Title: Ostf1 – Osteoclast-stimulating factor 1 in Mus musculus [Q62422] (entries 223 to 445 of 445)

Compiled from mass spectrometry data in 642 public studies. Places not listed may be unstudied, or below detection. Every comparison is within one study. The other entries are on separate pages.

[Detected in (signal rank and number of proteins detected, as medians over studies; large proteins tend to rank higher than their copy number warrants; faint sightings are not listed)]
CLU177 cells — rank 1800 of 4100 (1 study)
kidney medullary cells — rank 1800 of 4200 (1 study)
heart — rank 1900 of 4400 (22 studies, middle half 1600 to 2200)
LM3 cells — rank 2100 of 5800 (1 study)
cerebellum — rank 2200 of 6300 (6 studies, 1300 to 3300)
pulmonary artery smooth muscle cells — rank 1300 of 2200 (1 study)
small intestine epithelium — rank 1800 of 4200 (2 studies, 1800 to 1900)
submandibular gland — rank 1800 of 3900 (1 study)
reprogrammed hepatocytes — rank 1800 of 3800 (1 study)
cortical cultures (Mus musculus with Human alphaherpesvirus 1) — rank 1800 of 4100 (1 study)
spinal cord — rank 1700 of 3400 (4 studies, 1200 to 2200)
tenocytes — rank 2300 of 6200 (1 study)
intestinal organoids — rank 2000 of 4600 (3 studies, 1300 to 2100)
gastrocnemius muscle — rank 1900 of 4100 (3 studies, 1600 to 2300)
MEF cells — rank 2100 of 5100 (1 study)
LLC cells — rank 2200 of 5500 (1 study)
glomerulus — rank 2000 of 4200 (5 studies, 200 to 2800)
cortex — rank 2500 of 6700 (1 study)
Th2 cells — rank 2600 of 7100 (1 study)
induced regulatory T cells — rank 1900 of 3800 (1 study)
forebrain — rank 2700 of 7600 (1 study)
testis — rank 2400 of 5900 (7 studies, 1800 to 4000)
cortical cultures — rank 2000 of 4200 (1 study)
embryonic stem cells — rank 2200 of 5100 (22 studies, middle half 1700 to 2500)
cerebrospinal fluid — rank 1700 of 2800 (1 study)
cardiac outflow tract — rank 2500 of 6200 (1 study)
neural stem cells — rank 2000 of 4000 (3 studies, 1800 to 3900)
primary myoblasts — rank 2300 of 5000 (2 studies, 1800 to 2800)
lymph node T cells — rank 2700 of 7000 (1 study)
B16 cells — rank 2500 of 5600 (1 study)
gastruloids — rank 2400 of 5000 (1 study)
cardiomyocytes — rank 2600 of 5800 (2 studies, 2400 to 2800)
hippocampal neurons — rank 2900 of 7300 (2 studies)
heart left ventricle — rank 2000 of 3500 (2 studies, 1600 to 2400)
mIMCD-3 cells — rank 2400 of 5100 (2 studies, 1700 to 3200)
intestinal epithelial cells — rank 3000 of 7300 (1 study)
frontal cortex — rank 2600 of 5400 (2 studies, 2500 to 2600)
MH22a cells — rank 2800 of 6300 (1 study)
Neuro-2a cells — rank 3100 of 7200 (2 studies, 2000 to 4200)
hippocampus — rank 2900 of 6000 (14 studies, middle half 2300 to 3400)
right atrium — rank 2800 of 5500 (2 studies, 2500 to 3100)
tibialis anterior muscle — rank 2100 of 3000 (1 study)
hepatocytes — rank 2800 of 5300 (4 studies, 510 to 4300)
spinal cord neural stem cells — rank 2800 of 5400 (1 study)
circle of Willis — rank 2400 of 4000 (1 study)
left atrium — rank 2900 of 5300 (2 studies, 2600 to 3100)
brain — rank 3100 of 6000 (25 studies, middle half 2300 to 3900)
cortical neurons — rank 3600 of 7700 (2 studies, 2700 to 4500)
round spermatids — rank 3300 of 6100 (2 studies, 3200 to 3300)
cortico-hippocampal neurons — rank 2600 of 3800 (1 study)
retina — rank 3300 of 5900 (4 studies, 3000 to 3500)
B16-F10 cells — rank 3700 of 7400 (1 study)
colon epithelium (Mus musculus with Citrobacter rodentium) — rank 3500 of 6300 (1 study)
neural progenitor cells — rank 3500 of 6300 (1 study)
prefrontal cortex — rank 3500 of 6300 (2 studies, 3000 to 4000)
mammary xenograft tumor (Homo sapiens with Mus musculus) — rank 4000 of 8100 (1 study)
neocortex — rank 3300 of 5100 (1 study)
activated CD4+ T cells — rank 3000 of 4400 (1 study)
cerebral cortex — rank 3800 of 6700 (6 studies, 2300 to 4600)
corpus callosum — rank 3300 of 5100 (2 studies, 3000 to 3600)
nucleus accumbens — rank 3400 of 5400 (1 study)
NSC-34 cells — rank 3700 of 6300 (1 study)
hypothalamus — rank 3900 of 6700 (4 studies, 3000 to 4500)
diaphragm — rank 3900 of 6100 (1 study)
cancer-associated fibroblasts — rank 3700 of 5500 (1 study)
anterior presomitic mesoderm — rank 4700 of 7800 (1 study)
thalamus — rank 5000 of 8800 (1 study)
somites — rank 4900 of 7500 (1 study)
posterior presomitic mesoderm — rank 5100 of 7800 (1 study)
striatum — rank 5200 of 7800 (3 studies, 2600 to 5800)

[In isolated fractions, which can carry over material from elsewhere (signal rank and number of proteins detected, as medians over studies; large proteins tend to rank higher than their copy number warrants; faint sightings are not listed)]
bone marrow neutrophils, neutrophil extracellular traps — rank 90 of 4600 (1 study)
bone marrow neutrophils, neutrophil extracellular traps (Mus musculus with SFTS virus) — rank 120 of 4200 (1 study)
bone marrow, cytoplasm — rank 190 of 7300 (1 study)
T-cell blasts, exosomes — rank 170 of 3100 (1 study)
brain endothelial cells, extracellular vesicles — rank 370 of 4900 (1 study)
C2C12 cells, cytoplasm — rank 510 of 6900 (1 study)
brain microvessels, microvascular fragments — rank 650 of 9100 (1 study)
bone marrow-derived macrophages, culture medium — rank 270 of 1200 (1 study)
gonadal white adipocytes, culture medium — rank 720 of 6900 (1 study)
kidney, nuclear extract — rank 760 of 7200 (1 study)
bone marrow, membranes — rank 830 of 8500 (1 study)
RAW264.7 cells, phagosomes — rank 520 of 2800 (1 study)
lung, nuclear extract — rank 850 of 7400 (1 study)
liver, extracellular matrix — rank 550 of 2800 (1 study)
embryonic fibroblasts, cytoplasm — rank 470 of 2000 (1 study)
MH-S cells, extracellular vesicles — rank 700 of 4300 (1 study)
lung, soluble fraction — rank 510 of 1900 (1 study)
bone marrow-derived macrophages, phagosomes — rank 540 of 2100 (1 study)
T-cell blasts, T-cell immunological synaptosomes — rank 690 of 3300 (1 study)
dental epithelium, nucleus — rank 550 of 2000 (1 study)
lung, insoluble fraction — rank 580 of 2000 (1 study)
mesothelial cells, cytosol — rank 870 of 4200 (1 study)
9091 pancreatic cancer cells, culture medium — rank 760 of 2700 (1 study)
dermal microvascular endothelial cells, extracellular vesicles — rank 860 of 3300 (1 study)
hepatic stellate cells, cytosol — rank 850 of 3100 (1 study)
liver, nuclear extract — rank 1200 of 6500 (1 study)
embryonic stem cells, nucleus — rank 1100 of 4200 (1 study)
embryonic stem cells, chromatin — rank 1500 of 7900 (1 study)
small intestinal epithelial cells, cytosol — rank 1200 of 4900 (1 study)
epiblast stem cells, chromatin — rank 1200 of 4000 (1 study)
brain and spinal cord, myelin — rank 1300 of 4400 (1 study)
hippocampus, cytosol — rank 2300 of 7800 (1 study)

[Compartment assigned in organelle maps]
cytoplasm — liver

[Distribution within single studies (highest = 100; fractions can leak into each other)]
spleen 100, lung 73, thymus 40, kidney 2
cultured microglia 100, microglia 38, BV-2 cells 27
kidney 100, liver 81, brain 42
bone marrow 100, small intestine 99, spleen 79, subcutaneous white adipose tissue 71, down to brain 23
sciatic nerve 100, paw skin 43, dorsal root ganglion 31, dorsal spinal cord 26
fractions of neural stem cells: cytosol 100, whole 63, nucleus 22
fractions of 4T1 cells: small extracellular vesicles 100, large extracellular vesicles 77, blebbisomes 51, motile vesicles 40, down to 2800 g pellet 36

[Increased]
3T3-L1 adipocytes differentiated in culture | Lactobacillus reuteri lysate vs untreated, day 8 of differentiation | 1.6-fold (n=4)
secreted proteins in concentrated culture supernatant of mouse 9091 pancreatic cancer cells | trametinib plus nintedanib (3 days) vs untreated | 1.5-fold (n=3)
aorta arch of adult male Ldlr-/- mice | high-fat diet vs normal chow diet | 1.6-fold (n=5)
aorta of Ldlr-deficient mice | high-fat diet vs regular chow diet, 3 months | 2.3-fold (n=4)
aorta of Ldlr-deficient mice | high-fat diet vs regular chow diet, 6 months | 2.9-fold (n=4)
blastocysts from C57BL/6J female x PWK/PhJ male mice, cultured in vitro from 8-cell embryos vs full-grown oocytes of C57BL/6J female mice | blastocyst vs full-grown oocyte | 1.9-fold (n=2)
sorted CD45-intermediate B220-intermediate IgM-negative pro- and pre-B cell precursors from bone marrow of mice | leukemia with heterozygous mutant IL7R vs control pro/pre-B cells | 2.1-fold (n=3)
sorted CD45-intermediate B220-intermediate IgM-negative pro- and pre-B cell precursors from bone marrow of mice | leukemia with homozygous mutant IL7R vs control pro/pre-B cells | 1.6-fold (n=3)
bronchoalveolar lavage fluid of mice | LPS (48 h) vs unchallenged, wild type mice | 2.4-fold
C2C12 mouse myotubes | sorafenib vs DMSO | 1.9-fold (n=3)
corpus callosum of mice | lysolecithin lesion at 7 dpi vs no injection | 2.4-fold (n=4)
corpus callosum of mice | lysolecithin lesion at 14 dpi vs no injection | 2.4-fold (n=5)
chromatin purified by SPACE from 46C mouse embryonic stem cells | 2i + LIF medium vs serum + LIF medium | 4.4-fold (n=2)
46C mouse embryonic stem cells | 2i + LIF medium vs serum + LIF medium | 2-fold (n=2)
epididymal visceral white adipose tissue of mice | 8 weeks high-fat diet vs 8 weeks regular chow | 1.9-fold (n=5)
epididymal visceral white adipose tissue of mice | 4 weeks high-fat diet then 4 weeks chow vs 8 weeks regular chow | 1.9-fold (n=5)
heart tissue of mice | heterozygous Chchd10 mutant knock-in vs wild type | 2.3-fold (n=4)
neutrophils differentiated from mouse Hoxb8 cells for 4 days vs mouse Hoxb8 cell-derived progenitors, before differentiation | day 4 neutrophils vs day 0 progenitors, control cells | 8-fold (n=3)
mini-gut organoids grown from mouse Lgr5+ intestinal stem cells in Matrigel | differentiated enterocyte-like state (Wnt inhibition with IWP-2) vs crypt-like state (Wnt stimulation with CHIR99021) | 1.7-fold (n=3)
mini-gut organoids grown in Matrigel from mouse Lgr5+ intestinal stem cells | differentiated (Wnt inhibition, IWP-2) vs crypt-like (Wnt stimulation, CHIR99021) | 1.6-fold (n=3)
kidney of adult mice | unilateral ureteral obstruction vs sham operation | 2.8-fold (n=5)
liver of C57BL/6N-background mice | Apc/Smad4 intestinal cancer cachexia vs wild-type littermates, males | 1.4-fold (n=2)
liver of mice | advanced NASH (fibrotic) vs normal | 1.6-fold (n=8)
cytoplasmic fraction of livers from 3-month-old C57BL/6 mice | hepatocyte-specific Atg7 knockout vs control | 1.7-fold
liver of adult male mice | fast food-mimicking diet vs low-fat diet, both at 22 °C for 24 weeks | 1.5-fold (n=6)
Wnk1 fl/- MLL-AF9 mouse leukaemia cells grown in culture | WNK1 inhibitor Compound 12 (3 h) vs DMSO | 1.4-fold (n=4)
purified monocytic myeloid-derived suppressor cells differentiated ex vivo from bone marrow of C57BL/6 mice vs ex vivo differentiated bone marrow-derived myeloid cells of C57BL/6 mice cultured in B16F0-MCSF conditioned medium | monocytic MDSC vs TAM | 2.6-fold (n=3)
neural stem cells differentiated in culture from mouse E14 embryonic stem cells | Mettl9 knockout vs wild type | 1.6-fold (n=3)
NIH 3T3 mouse fibroblasts embedded in 3D collagen type I matrices | anoxia vs normoxia, both in soft collagen matrix | 1.5-fold (n=3)
oocytes isolated from mouse ovaries | postnatal day 5 vs day 2 | 3.2-fold (n=6)
right ventricle of mice | Pkp2 conditional knockout vs control | 2-fold (n=5)
skin of mice | skin incision vs sham | 1.7-fold (n=3)
back skin of adult mice | imiquimod with vehicle gel vs vehicle gel only | 1.8-fold (n=6)
spleen of C57BL/6J mice | 4 weeks vs 1 week of age | 1.7-fold (n=10)
testis of 11-month-old male mice | human aromatase overexpression (AROM+) vs wild type | 3.1-fold (n=3)
testes of adult mice | Mov10l1 conditional knockout vs littermate control | 2.1-fold (n=5)
visceral white adipose tissue of adult male C57BL/6 mice | high-fat diet vs control diet | 1.6-fold (n=6)

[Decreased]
primary B cells from mouse lymph nodes, activated in culture | LPS + IL-4 stimulation vs naive | 1.8-fold (n=3)
primary B cells from mouse lymph nodes | activated vs naive | 2.5-fold (n=3)
CD19+ B cells sorted from lymph nodes of adult C57BL/6 mice | LPS and IL-4 (24 h) vs naive | 1.7-fold (n=3)
B cells purified from lymph nodes of adult C57BL/6 mice | anti-CD40 + IL-4 (40 h) vs naive | 3-fold (n=3)
B cells purified from lymph nodes of adult C57BL/6 mice | anti-IgM (40 h) vs naive | 2-fold (n=3)
B cells purified from lymph nodes of adult C57BL/6 mice | anti-IgM + anti-CD40 (40 h) vs naive | 2.2-fold (n=3)
B cells purified from lymph nodes of adult C57BL/6 mice | anti-IgM + anti-CD40 + IL-4 (40 h) vs naive | 3.3-fold (n=3)
B cells purified from lymph nodes of adult C57BL/6 mice | anti-IgM + IL-4 (40 h) vs naive | 3.9-fold (n=3)
membrane fraction of bone marrow cells from INR leukemic mice co-cultured with bone marrow endothelial cells | Compound 27 Elovl1 inhibitor (7 days) vs vehicle | 2.6-fold (n=3)
primary CD4+ T cells from mice transduced with an empty vector | CD3/CD28 activation for 24 h vs non-stimulated, empty vector | 1.6-fold (n=4)
activated CD8+ T cells from mice | NAE1 knockout vs wild type | 2.8-fold (n=4)
CD8+ T cells from wild-type mice | CD3/CD28 stimulation for 48 h vs not stimulated, Foxk1 knockout | 3.1-fold (n=4)
EpCAM+ colonic epithelial cells sorted from distal colon of C57BL/6 mice | wild-type C. rodentium-attached cells (6 dpi) vs uninfected | 2.9-fold (n=3)
EpCAM+ colonic epithelial cells sorted from distal colon of C57BL/6 mice | CRM12 C. rodentium-attached cells (6 dpi) vs uninfected | 3-fold (n=3)
EpCAM+ colonic epithelial cells sorted from distal colon of C57BL/6 mice | C. rodentium-attached vs non-attached cells, wild-type infection at 6 dpi | 1.7-fold (n=3)
EpCAM+ colonic epithelial cells sorted from distal colon of C57BL/6 mice | C. rodentium-attached vs non-attached cells, CRM12 infection at 6 dpi | 1.7-fold (n=3)
mouse embryonic fibroblasts and early iPSC colonies during reprogramming with Yamanaka factors | CYLD-deficient vs wild-type, day 4 of reprogramming | 2.3-fold (n=3)
mouse embryonic fibroblasts and early iPSC colonies during reprogramming with Yamanaka factors | day 3 vs day 0 of reprogramming, wild-type | 1.8-fold (n=3)
mouse embryonic stem cells (E14TG2a) differentiated towards epiblast-like cells | 24 h of epiblast-like cell induction vs untreated | 1.8-fold (n=4)
mouse embryonic stem cells (E14TG2a) differentiated towards epiblast-like cells | 48 h of epiblast-like cell induction vs untreated | 3.5-fold (n=4)
mouse embryonic stem cells (E14TG2a) differentiated towards epiblast-like cells | 72 h of epiblast-like cell induction vs untreated | 5.1-fold (n=4)
mouse E14Tg2a embryonic stem cells | serum/LIF steady state vs 2iL ground state | 5-fold (n=3)
mouse E14Tg2a embryonic stem cells | epiblast-like stem cells (72 h) vs 2iL ground state | 2.4-fold (n=3)
mouse E14Tg2a embryonic stem cells | 2iL to serum/LIF for 1 day vs 2iL | 2.2-fold (n=3)
mouse E14Tg2a embryonic stem cells | 2iL to serum/LIF for 3 days vs 2iL | 3.2-fold (n=3); this study has 3 more such comparisons
epiblast-like cells differentiated for 48 h from mouse J1 embryonic stem cells vs naive mouse J1 embryonic stem cells cultured in 2i/LIF | epiblast-like cells (48 h differentiation) vs naive embryonic stem cells, both wild type | 1.8-fold (n=3)
mouse embryonic stem cell-derived gastruloids | 96 h vs 0 h | 1.6-fold (n=3)
mouse embryonic stem cell-derived gastruloids | 120 h vs 0 h | 2.3-fold (n=3)
mouse embryonic stem cell-derived gastruloids | 72 h vs 0 h | 1.9-fold (n=3)
immortalized mouse macrophages with CRISPR MARCKS knockout | LPS (6 h) vs untreated, in MARCKS knockout cells | 1.7-fold (n=3)
oocyte-like cells (mini-oocytes) induced in culture from mouse embryonic stem cells vs fully grown oocytes collected from ovaries of mice | 4F mini-oocytes (day 21) vs in vivo fully grown oocytes | 2.2-fold (n=3)
naive CD4+ T cells purified from spleens of mice | 24 h activation with anti-CD3/CD28 vs resting, young mice | 2.1-fold (n=3)
mouse NIH-3T3 fibroblasts | valinomycin with oleic acid vs valinomycin alone | 1.9-fold (n=3)
primary hepatocytes isolated from liver of adult male C57BL/6NTac mice and 2D-cultured vs liver of adult male C57BL/6NTac mice | 24 h 2D culture of primary hepatocytes vs whole liver | 2.2-fold (n=8)
sorted male germ cells from mouse testis | zygotene vs leptotene spermatocytes | 2.1-fold (n=3)
sorted male germ cells from mouse testis | early pachytene vs zygotene spermatocytes | 1.6-fold (n=3)

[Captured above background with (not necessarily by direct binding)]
anti-GR ChIP pull-downs from mouse embryonic fibroblasts | anti-GR pull-down vs IgG pull-down, in wild-type cells | quantified only in wild-type GR (n=3)

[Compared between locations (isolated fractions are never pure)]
extracellular vesicles from mouse 4T1 breast cancer cells | MoVes vs small EVs | 2.1-fold lower (n=3)
extracellular vesicles from mouse 4T1 breast cancer cells | MoVes vs large EVs | 2.1-fold lower (n=3)
Mus musculus | isolated brain endothelial cells vs full brain tissue | 4.9-fold higher (n=4)
Mus musculus | GFP-positive interneurons vs GFP-negative cells, both from sham mice | 3.5-fold lower (n=6)
Mus musculus | GFP-positive interneurons vs GFP-negative cells, both sham | 3.8-fold lower (n=6)
FACS-sorted cells from mouse embryonic stem cell-derived gastruloids | BFP-positive vs reporter-negative cells | quantified only in BFP-positive (n=3)
Mus musculus | kidney vs brain | 2.4-fold higher (n=2)
Mus musculus nuclear extract | kidney vs liver, ZT4 | 2-fold higher (n=3)
Mus musculus nuclear extract | kidney vs liver, ZT7 | 1.8-fold higher (n=3)
Mus musculus | abscess vs cortex, 4 days post infection | 4.9-fold higher (n=3)
Mus musculus | liver vs brain | 1.9-fold higher (n=2)
Mus musculus | lung vs kidney | 31-fold higher (n=3)
Mus musculus nuclear extract | lung vs liver, ZT7 | 1.7-fold higher (n=3)
Mus musculus | mesangial cells vs endothelial cells | 1.9-fold lower (n=5)
mouse neural stem cells | nucleus vs whole cell input | 2.9-fold lower (n=4)
mouse neural stem cells | nucleus vs cytosol | 4.6-fold lower (n=4)
Mus musculus | pDC vs cDC1 | 1.6-fold lower (n=4)
Mus musculus | preCFU-E vs preMegE, both wild type | 1.6-fold lower (n=3)
Mus musculus T-cell blasts | TIS vs parental cell lysate | 3.3-fold higher (n=3)
Mus musculus T-cell blasts | exosomes vs parental cell lysate | 29-fold higher (n=3)
Mus musculus T-cell blasts | TIS vs parental cell lysate | 8.1-fold higher (n=3)
Mus musculus T-cell blasts | exosomes vs parental cell lysate | 1.6-fold higher (n=3)
Mus musculus T-cell blasts | CD8+ vs CD4+ T-cell blast lysate | 1.7-fold higher (n=3)
Mus musculus | thymus vs spleen | 2.9-fold lower (n=3)

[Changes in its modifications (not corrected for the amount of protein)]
S203 phosphorylation (Q62422): Erk1-knockout, Erk2-null mouse embryonic stem cells expressing analogue-sensitive Erk2 Q103A and inducible cRAF-ErT2 | 4OHT induction of cRAF-ErT2 (2 h) vs non-induced, both with DMSO | 2.3-fold higher (n=3)
S203 phosphorylation (Q62422): Erk1-knockout, Erk2-null mouse embryonic stem cells expressing analogue-sensitive Erk2 Q103A and inducible cRAF-ErT2 | 1-NM-PP1 vs DMSO pretreatment, both with 4OHT induction | 1.4-fold lower (n=3)
S203 phosphorylation (Q62422): quiescent primary lung fibroblasts from mice, grown to confluence in culture | 32 °C vs 37 °C, both in 350 mOsm/l medium | 1.7-fold lower (n=2)
S214 phosphorylation (Q62422): mouse 3T3-L1 adipocytes differentiated in culture | insulin (100 nM, 10 min) vs no insulin, in control cells | 2.1-fold lower (n=6)
S214 phosphorylation (Q62422): mouse 3T3-L1 adipocytes differentiated in culture | insulin (100 nM, 10 min) vs no insulin, in dexamethasone-treated cells | 2.1-fold lower (n=4)
S214 phosphorylation (Q62422): mouse 3T3-L1 adipocytes differentiated in culture | insulin (100 nM, 10 min) vs no insulin, in MPQ-treated cells | 1.8-fold lower (n=4)
S214 phosphorylation (Q62422): mouse 3T3-L1 adipocytes differentiated in culture | insulin (100 nM, 10 min) vs no insulin, in antimycin A-treated cells | 1.6-fold lower (n=4); this study has 3 more such comparisons
S214 phosphorylation (Q62422): mouse Ba/F3 pro-B cells expressing JAK2 | ruxolitinib and EPO vs EPO alone, wild-type JAK2 | 1.8-fold higher (n=4)
S214 phosphorylation (Q62422): mouse embryonic stem cells (E14TG2a) differentiated towards epiblast-like cells | 5 min of epiblast-like cell induction vs untreated | 5.9-fold lower (n=4)
S214 phosphorylation (Q62422): mouse embryonic stem cells (E14TG2a) differentiated towards epiblast-like cells | 30 min of epiblast-like cell induction vs untreated | 6.9-fold lower (n=4)
S214 phosphorylation (Q62422): mouse embryonic stem cells (E14TG2a) differentiated towards epiblast-like cells | 1 h of epiblast-like cell induction vs untreated | 3.7-fold lower (n=4)
S214 phosphorylation (Q62422): mouse embryonic stem cells (E14TG2a) differentiated towards epiblast-like cells | 72 h of epiblast-like cell induction vs untreated | 5.9-fold lower (n=4)
S214 phosphorylation (Q62422): Erk1-knockout, Erk2-null mouse embryonic stem cells expressing analogue-sensitive Erk2 Q103A and inducible cRAF-ErT2 | 4OHT induction of cRAF-ErT2 (2 h) vs non-induced, both with DMSO | 1.5-fold lower (n=3)
S214 phosphorylation (Q62422): Erk1-knockout, Erk2-null mouse embryonic stem cells expressing analogue-sensitive Erk2 Q103A and inducible cRAF-ErT2 | 1-NM-PP1 vs DMSO pretreatment, both with 4OHT induction | 1.4-fold higher (n=3)
Y152 phosphotyrosine (Q62422): mouse NMuMG mammary epithelial cells stably expressing the indicated construct | Fgfr2 lacking exon 18 vs full-length Fgfr2 | 2.2-fold higher (n=3)